sod1-b (Superoxide dismutase [Cu-Zn] B), Xenopus laevis

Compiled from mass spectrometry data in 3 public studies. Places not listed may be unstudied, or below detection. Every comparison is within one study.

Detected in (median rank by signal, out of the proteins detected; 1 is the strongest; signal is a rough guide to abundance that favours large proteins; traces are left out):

  oocytes — no. 62 of 5100 (1 study)

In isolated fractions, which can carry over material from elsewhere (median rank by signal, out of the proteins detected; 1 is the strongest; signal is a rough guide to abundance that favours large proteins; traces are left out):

  egg extract, chromatin — no. 90 of 500 (1 study)
  egg extract, sucrose gradient fraction — no. 500 of 2000 (1 study)